## Homo sapiens TRA2A Transformer-2 protein homolog alpha [Q13595] (entries 1 to 298 of 896)

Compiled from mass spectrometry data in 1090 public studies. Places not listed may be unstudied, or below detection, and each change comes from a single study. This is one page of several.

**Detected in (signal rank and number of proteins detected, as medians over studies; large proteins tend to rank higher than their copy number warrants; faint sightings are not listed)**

- OV231 cells: #260 of 7200 (1 study)
- PEO1 cells: #350 of 6300 (1 study)
- medulloblastoma tumor: #420 of 8300 (1 study)
- cortical plate: #280 of 2600 (1 study)
- KM12 cells: #470 of 6700 (1 study)
- colon cancer cells: #460 of 6100 (1 study)
- Flp-In 293 cells: #530 of 7700 (1 study)
- LP-1 cells: #560 of 8100 (1 study)
- VL-17A cells: #590 of 6100 (1 study)
- iPSC-derived dopaminergic neurons: #810 of 8800 (1 study)
- HEK293 Flp-In cells: #800 of 8400 (1 study)
- neurons: #670 of 5800 (1 study)
- diffuse intrinsic pontine glioma cells: #450 of 2600 (1 study)
- pancreatic islets: #750 of 6900 (1 study)
- intestine: #460 of 2600 (1 study)
- OPM-2 cells: #830 of 8100 (1 study)
- medulloblastoma: #830 of 7700 (2 studies, 400 to 1200)
- iPSC-derived endothelial cells: #780 of 6700 (1 study)
- B-ALL cells: #410 of 1800 (1 study)
- SEM cells: #860 of 8100 (1 study)
- EGI-1 cells: #740 of 5800 (1 study)
- iPSC-derived cardioids: #670 of 4600 (1 study)
- CHME3 cells: #610 of 3800 (1 study)
- BE(2)-C cells: #750 of 5400 (2 studies, 680 to 820)
- double-positive cells: #800 of 5800 (1 study)
- prostate cancer cells: #880 of 7100 (3 studies, 710 to 910)
- OV81.2 cells: #900 of 7200 (1 study)
- striatum: #320 of 840 (1 study)
- kidney organoids: #700 of 3800 (2 studies, 660 to 730)
- pancreatic neuroendocrine neoplasm: #960 of 7000 (1 study)
- ventricular zone: #580 of 2600 (1 study)
- iPSC-derived skeletal muscle cells: #390 of 1200 (1 study)
- NCI-H23 cells: #850 of 5400 (2 studies, 720 to 980)
- proximal tubular epithelial cells: #920 of 6400 (1 study)
- medial ganglionic eminence: #320 of 760 (1 study)
- NCI-H660 cells: #1100 of 9500 (1 study)
- glioma stem cells: #1000 of 7000 (3 studies, 510 to 1100)
- MEG-01 cells: #1000 of 7300 (2 studies, 920 to 1100)
- MAST109 cells: #1100 of 8700 (1 study)
- U-87 MG cells: #1100 of 7400 (3 studies, 1000 to 2600)
- neural progenitor cells: #930 of 5700 (5 studies, 620 to 1700)
- QBI-293 cells: #1000 of 7000 (1 study)
- Huh7 cells (Homo sapiens with Dengue virus): #530 of 1800 (1 study)
- EBC-1 cells: #1000 of 7100 (1 study)
- brain organoids (Homo sapiens with Oropouche virus): #910 of 5200 (1 study)
- lateral ganglionic eminence: #350 of 770 (1 study)
- H1299 cells: #1100 of 7300 (3 studies, 840 to 3200)
- IMR-90 cells: #1100 of 7500 (1 study)
- MD55A3 cells: #1100 of 7700 (1 study)
- Calu-3 cells: #1100 of 7400 (2 studies, 1000 to 1200)
- Mast97 cells: #1200 of 8700 (1 study)
- T-REx-293 cells: #1100 of 7100 (2 studies, 610 to 1600)
- hESC-derived organoids: #1100 of 7200 (1 study)
- cerebellar cortex: #370 of 790 (1 study)
- trophectoderm-like cells: #1200 of 8600 (1 study)
- IMR-32 cells: #750 of 3200 (1 study)
- iPSC-derived cardiomyocyte differentiation culture: #900 of 4400 (1 study)
- astrocytes (Homo sapiens with Human immunodeficiency virus 1 with Severe acute respiratory syndrome coronavirus 2): #1000 of 5600 (1 study)
- LGG275 astrocytoma cells: #1000 of 5300 (1 study)
- colon organoids: #1200 of 7500 (1 study)
- HEK293T cells: #1000 of 5400 (43 studies, middle half 760 to 1500)
- MO3.13 cells: #540 of 1500 (2 studies, 310 to 780)
- dorsal subventricular zone: #390 of 770 (1 study)
- NT2 cells: #1100 of 6100 (2 studies, 660 to 1500)
- SH-SY5Y cells: #1200 of 7100 (15 studies, middle half 950 to 1800)
- cultured adipocytes: #1100 of 6000 (1 study)
- DU145 cells: #1100 of 6200 (2 studies, 1100 to 1200)
- HMy2.C1R cells: #1300 of 7700 (1 study)
- HMC3 cells: #1300 of 8100 (2 studies, 910 to 1700)
- HAP1 cells: #1200 of 7000 (12 studies, middle half 780 to 1600)
- HT-29 cells: #1200 of 7100 (6 studies, 420 to 2900)
- liver metastasis: #1200 of 7000 (1 study)
- teratoma: #860 of 3400 (1 study)
- cardiac microtissue: #850 of 3300 (1 study)
- H9 embryonic stem cells: #1000 of 4600 (1 study)
- chronic lymphocytic leukemia cells: #920 of 3800 (3 studies, 570 to 1400)
- Flp-In T-REx 293 cells: #1400 of 8300 (1 study)
- PSN1 cells: #1400 of 8900 (1 study)
- 1411H cells: #680 of 2100 (1 study)
- HEK293 cells: #1200 of 5900 (49 studies, middle half 890 to 1700)
- cortical neurons: #700 of 2200 (1 study)
- subplate: #440 of 830 (1 study)
- hematopoietic stem cells: #900 of 3500 (1 study)
- NCI-H292 cells: #1200 of 6000 (1 study)
- iPSC-derived cardiac cells: #1300 of 6800 (1 study)
- cerebellar white matter: #460 of 890 (1 study)
- Hs 578T cells: #1200 of 5600 (2 studies, 730 to 1600)
- IGROV1 cells: #1100 of 5200 (1 study)
- H441 cells: #1300 of 7600 (3 studies, 1200 to 3100)
- LPS141 cells: #1300 of 6600 (1 study)
- iPSC-derived podocytes: #900 of 3400 (1 study)
- endometrial organoids: #510 of 1100 (1 study)
- memory T cells: #1200 of 5500 (1 study)
- iPSC-derived neurons: #1300 of 6800 (6 studies, 420 to 2400)
- A2780 cells: #1200 of 6100 (4 studies, 1100 to 1500)
- frontal lobe: #850 of 3000 (1 study)
- U251 cells: #1200 of 5400 (3 studies, 1100 to 2900)
- LUHMES cells: #1100 of 4700 (2 studies, 660 to 1500)
- KCNR cells: #1500 of 8700 (1 study)
- HK-2 cells: #1100 of 4600 (2 studies, 830 to 1300)
- LNCaP cells: #1200 of 6000 (7 studies, 880 to 3200)
- epidermis: #780 of 2400 (2 studies, 760 to 800)
- RCC4 cells: #1300 of 6300 (1 study)
- skin tumor: #1300 of 6500 (1 study)
- duodenum: #620 of 1500 (1 study)
- ES-2 cells: #1100 of 4800 (1 study)
- astrocytes (Homo sapiens with Severe acute respiratory syndrome coronavirus 2): #1200 of 5600 (1 study)
- BEAS-2B cells: #1200 of 5100 (2 studies, 1100 to 1300)
- stem cell-derived islets: #1100 of 4700 (1 study)
- K029A cells: #1300 of 6300 (1 study)
- pluripotent stem cells: #1200 of 5600 (1 study)
- RH36 cells: #1100 of 4300 (1 study)
- RD cells: #1500 of 7700 (2 studies, 1400 to 1500)
- induced pluripotent stem cells: #1400 of 7500 (16 studies, middle half 1100 to 2100)
- 293T cells (Homo sapiens with Severe acute respiratory syndrome coronavirus 2): #1400 of 7600 (1 study)
- CHLA-266 cells: #870 of 2700 (1 study)
- HaCaT cells: #1000 of 3900 (5 studies, 890 to 2400)
- JHOC-5 cells: #1400 of 6900 (2 studies)
- HD-MB03 cells: #1100 of 4300 (2 studies, 870 to 1300)
- HBLAK cells: #820 of 2400 (1 study)
- Merkel cell carcinoma xenograft tumor (Homo sapiens with Mus musculus): #1700 of 11000 (1 study)
- SK-N-SH cells: #960 of 3300 (1 study)
- K562 cells: #1300 of 5900 (22 studies, middle half 990 to 1700)
- NBL-S cells: #1000 of 3900 (1 study)
- OVCAR-3 cells: #1400 of 7300 (3 studies, 490 to 1800)
- Calu-3 cells (Homo sapiens with Severe acute respiratory syndrome coronavirus 2): #1500 of 7400 (4 studies, 1100 to 4000)
- MUTZ-3 cells: #1100 of 4200 (1 study)
- SK-HEP-1 cells: #1000 of 3600 (1 study)
- cultured cancer cells: #1600 of 8300 (1 study)
- cerebral organoids: #1300 of 5700 (8 studies, middle half 670 to 1600)
- Huh7 cells: #1500 of 7300 (10 studies, middle half 1100 to 1900)
- MDA-MB-436 cells: #690 of 1600 (1 study)
- iPSC-derived astrocytes: #1400 of 6800 (4 studies, 1100 to 3300)
- osteosarcoma cells: #1400 of 7100 (1 study)
- T-ALL cells: #1200 of 4800 (2 studies, 680 to 1700)
- embryonic stem cells: #1500 of 7100 (6 studies, 710 to 4200)
- adipose-derived stem cells: #960 of 3100 (1 study)
- AML cells: #1300 of 6000 (3 studies, 840 to 1800)
- 22Rv1 cells: #1300 of 5200 (7 studies, 530 to 3200)
- myotubes: #1100 of 3700 (2 studies, 990 to 1100)
- intermediate monocytes: #1100 of 4100 (1 study)
- LN-18 cells: #830 of 2300 (1 study)
- brainstem organoids: #960 of 3000 (1 study)
- naive T cells: #1300 of 5400 (1 study)
- H460 cells: #1200 of 4800 (2 studies, 860 to 1600)
- imBMEP-A cells: #1000 of 3500 (1 study)
- EA.hy926 cells: #1600 of 7900 (2 studies, 800 to 2300)
- mobilized peripheral blood CD34+ cells: #1600 of 8300 (1 study)
- choroid plexus organoids: #1400 of 6300 (1 study)
- SK-N-SH cells (Homo sapiens with West Nile virus): #1000 of 3200 (1 study)
- N/TERT-1 keratinocytes: #1500 of 6900 (1 study)
- OMM2.3 cells: #1000 of 3300 (1 study)
- SK-N-BE(2)-C cells: #1200 of 4700 (1 study)
- NLF cells: #1100 of 3600 (1 study)
- HUVEC-CS cells: #1400 of 5900 (1 study)
- SK-N-SH cells (Homo sapiens with Japanese encephalitis virus): #1000 of 3200 (1 study)
- A673 cells: #1400 of 5900 (2 studies, 950 to 1800)
- pancreatic cancer cells: #1400 of 6300 (3 studies, 570 to 1900)
- adrenal gland: #1500 of 6900 (2 studies, 1100 to 1900)
- Huh7 cells (Homo sapiens with Poliovirus): #780 of 1800 (1 study)
- dentate gyrus: #1300 of 4900 (1 study)
- CD4+ T cells: #1300 of 5200 (4 studies, 1000 to 2000)
- Panc-1 cells: #1400 of 5900 (7 studies, 1200 to 3300)
- SK-N-BE(2) cells (Homo sapiens with Human alphaherpesvirus 3): #1400 of 5600 (1 study)
- MIA PaCa-2 cells: #1300 of 5200 (11 studies, middle half 1000 to 1600)
- epidermis of skin equivalent: #1100 of 3700 (1 study)
- Huh7 xenograft tumor (Homo sapiens with Mus musculus): #1200 of 4400 (1 study)
- KYSE-270 cells: #1700 of 8300 (1 study)
- U1 cells (Homo sapiens with Human immunodeficiency virus 1): #1500 of 6400 (1 study)
- jejunal enteroids: #1600 of 6700 (1 study)
- 1321N1 cells: #2000 of 11000 (1 study)
- SU.86.86 cells: #1700 of 7900 (1 study)
- BJ-5ta cells: #1500 of 6400 (1 study)
- 293T cells: #1400 of 5400 (2 studies, 1300 to 1500)
- thymus: #1100 of 3100 (1 study)
- cardiac organoids: #1400 of 5200 (2 studies, 1200 to 1600)
- Huh7 cells (Homo sapiens with SARS coronavirus): #1500 of 6500 (1 study)
- leukemic stem/progenitor cells: #1700 of 7800 (1 study)
- CHP-212 cells: #850 of 1900 (1 study)
- A431 cells: #1700 of 8000 (2 studies, 1500 to 1900)
- LS174T cells: #1300 of 4700 (2 studies, 990 to 1700)
- MOLT-4 cells: #1500 of 5600 (2 studies, 1000 to 1900)
- HepG2 cells: #1600 of 6400 (18 studies, middle half 1300 to 1800)
- hTERT RPE-1 cells: #1600 of 7100 (3 studies, 840 to 3600)
- epidermal keratinocytes: #1100 of 3400 (2 studies, 240 to 2000)
- PC-3 cells: #1600 of 6900 (7 studies, 1300 to 4300)
- spinal cord: #570 of 820 (1 study)
- HSC-6 cells: #1100 of 3200 (1 study)
- gastric cancer cell lines: #1700 of 7500 (1 study)
- intrahepatic cholangiocarcinoma cell lines: #1000 of 2700 (1 study)
- prostate: #1400 of 4700 (2 studies, 1200 to 1500)
- HSMM-C3 cells: #1300 of 4100 (1 study)
- DLD-1 cells: #1200 of 3800 (9 studies, middle half 860 to 1600)
- A549-ACE2 cells: #1500 of 5700 (3 studies, 1300 to 3400)
- SeAx cells: #1200 of 3500 (1 study)
- UM-UC-3 cells: #1300 of 4100 (2 studies, 1100 to 1500)
- NCI-H1650 cells: #1200 of 3300 (1 study)
- A549-ACE2 cells (Homo sapiens with Severe acute respiratory syndrome coronavirus 2): #1500 of 5700 (3 studies, 1200 to 3000)
- Jurkat cells: #1600 of 6300 (16 studies, middle half 1300 to 2300)
- mature monocyte-derived dendritic cells (Homo sapiens with human herpesvirus 1): #1200 of 3800 (1 study)
- patient-derived glioblastoma cells: #1300 of 4100 (1 study)
- iPSC-derived cardiomyocytes: #1600 of 6000 (7 studies, 550 to 2500)
- umbilical vein endothelial cells: #1600 of 5600 (4 studies, 990 to 1900)
- T cells: #1300 of 3700 (5 studies, 610 to 2300)
- peripheral blood AML blasts: #1500 of 5500 (1 study)
- CD8+ CAR-T cells: #1700 of 6400 (1 study)
- peripheral blood leukemia cells: #1600 of 5600 (3 studies, 1500 to 1800)
- temporal cortex: #1500 of 5300 (1 study)
- Huh7 cells (Homo sapiens with Zika virus): #890 of 1800 (1 study)
- TT cells: #1900 of 8100 (1 study)
- MelJuSo cells: #1500 of 5000 (2 studies)
- telencephalic organoids: #1600 of 5900 (1 study)
- MM.1S cells: #1600 of 5600 (8 studies, middle half 1000 to 2900)
- glioblastoma cells: #1700 of 6400 (5 studies, 950 to 3700)
- CuFi-5 cells: #1300 of 3700 (1 study)
- WM-266-4 cells: #1100 of 2500 (1 study)
- lentoid bodies: #2000 of 8700 (1 study)
- MDA-MB-231 cells: #1400 of 4500 (35 studies, middle half 1100 to 2000)
- bone marrow plasma cells: #1300 of 3900 (1 study)
- coronary artery endothelial cells: #1500 of 4700 (3 studies, 630 to 1700)
- SW620 cells: #1700 of 6500 (5 studies, 880 to 3600)
- SK-N-BE(2) cells: #1700 of 6600 (2 studies, 1500 to 2000)
- SK-MEL-147 cells: #1900 of 8000 (1 study)
- granulosa cells: #1600 of 5200 (2 studies, 1100 to 2000)
- tonsil: #1300 of 3600 (2 studies, 940 to 1700)
- OCI-AML3 cells: #1400 of 4300 (3 studies, 1400 to 2500)
- astrocytes: #1400 of 4000 (3 studies, 1300 to 1600)
- THP-1 macrophages: #1500 of 4900 (5 studies, 890 to 2400)
- embryo: #750 of 1200 (1 study)
- giant cell tumor of bone cells: #1800 of 7000 (1 study)
- monocyte-derived macrophages: #1700 of 5700 (5 studies, 1500 to 2600)
- liver sinusoidal endothelial cells: #1800 of 6800 (1 study)
- THP-1 cells: #1500 of 4600 (18 studies, middle half 1000 to 2300)
- cortical organoids: #1500 of 4900 (3 studies, 1400 to 1800)
- amniotic fluid cells: #1100 of 2700 (1 study)
- mature monocyte-derived dendritic cells: #1400 of 3800 (1 study)
- RPMI-8226 cells: #1500 of 4900 (3 studies, 920 to 1800)
- Hep3B2.1-7 cells: #1800 of 6600 (1 study)
- nasal epithelium ALI culture (Homo sapiens with Severe acute respiratory syndrome coronavirus 2): #1400 of 4300 (1 study)
- Caki-1 cells: #1000 of 2200 (1 study)
- nasal epithelium ALI culture: #1400 of 4300 (1 study)
- monocyte-derived mature dendritic cells (Homo sapiens with Human alphaherpesvirus 2): #1400 of 3900 (1 study)
- WM239A cells: #1900 of 7200 (1 study)
- LS180 cells: #2300 of 11000 (1 study)
- HEK293T cells (Homo sapiens with Severe acute respiratory syndrome coronavirus 2): #1600 of 5200 (1 study)
- DAOY cells: #1700 of 5900 (2 studies, 960 to 2500)
- monocyte-derived mature dendritic cells: #1400 of 3900 (1 study)
- A375 cells: #1700 of 6000 (13 studies, middle half 1600 to 2200)
- SK-OV-3 cells: #1500 of 4400 (4 studies, 1100 to 3300)
- intestinal organoid monolayers (Homo sapiens with microbial community): #1800 of 6300 (1 study)
- SCaBER cells: #1600 of 5400 (1 study)
- COR-L24 cells: #2100 of 8500 (1 study)
- RKO cells: #1600 of 5200 (9 studies, middle half 1200 to 2300)
- HCT-15 cells: #1700 of 5900 (2 studies, 990 to 2500)
- monocyte-derived mature dendritic cells (Homo sapiens with Human alphaherpesvirus 1): #1400 of 3900 (1 study)
- BeWo b30 cells: #1400 of 4000 (1 study)
- cholangiocytes: #2000 of 7500 (1 study)
- LN-229 cells: #1200 of 2900 (1 study)
- A549 cells (Homo sapiens with Influenza A virus): #1900 of 7100 (4 studies, 1500 to 3600)
- NIH:OVCAR-3 cells: #1600 of 4900 (1 study)
- skin organoid epidermis: #1900 of 7100 (1 study)
- SK-MEL-2 cells: #1800 of 6600 (1 study)
- VCaP cells: #1800 of 6300 (2 studies, 1500 to 2100)
- 2102Ep cells: #1300 of 3200 (1 study)
- CD8+ T cells: #1200 of 2600 (3 studies, 950 to 1700)
- SF188 cells: #1200 of 2800 (1 study)
- MV4-11 cells: #1800 of 6300 (6 studies, 900 to 2600)
- HFF-1 cells: #1700 of 5400 (3 studies, 1700 to 2000)
- SK-MEL-239 cells: #1600 of 4700 (1 study)
- colorectal adenoma: #1700 of 5200 (2 studies, 1600 to 1700)
- exocrine pancreas: #1800 of 5800 (2 studies, 1000 to 2500)
- endothelial cells: #1500 of 4300 (1 study)
- LS1034 cells: #2100 of 7900 (1 study)
- H1792 cells: #1300 of 2900 (1 study)
- meninges: #1300 of 3100 (1 study)
- pericytes: #1900 of 6500 (1 study)
- SUIT-2.028 cells: #980 of 1700 (1 study)
- thyroid: #1100 of 2200 (1 study)
- limbal epithelial stem cells: #1500 of 4100 (1 study)
- BLM cells: #2100 of 7700 (1 study)
- mature monocyte-derived dendritic cells (Homo sapiens with human herpesvirus 2): #1500 of 3800 (1 study)
- OVCAR-8 cells: #1800 of 6000 (3 studies, 1500 to 2800)
- pheochromocytoma cells: #1400 of 3600 (1 study)
- MCF-7 cells: #1600 of 4600 (30 studies, middle half 1100 to 2100)
- AMO-1 cells: #1500 of 3900 (2 studies, 1400 to 1600)
- esophagus: #1600 of 4600 (4 studies, 850 to 3400)
- jejunal mucosa: #1900 of 6400 (1 study)
- endometrium: #1500 of 4000 (1 study)
- CD34+ bone marrow cells: #1500 of 4100 (1 study)
- small airway: #1200 of 2600 (1 study)
- SW1463 cells: #2200 of 8600 (1 study)
- CD4+CCR6+ T cells: #1700 of 5000 (1 study)
- pericytes (Homo sapiens with Severe acute respiratory syndrome coronavirus 2): #1900 of 6500 (1 study)
- HCT116 cells: #1800 of 5400 (32 studies, middle half 1300 to 2200)
- Huh7 cells (Homo sapiens with MERS coronavirus): #2000 of 6900 (1 study)
- acute myeloid leukemia cells: #1600 of 4300 (1 study)
- umbilical cord blood: #1100 of 2200 (1 study)
- CD34+ hematopoietic stem/progenitor cells: #2000 of 7000 (1 study)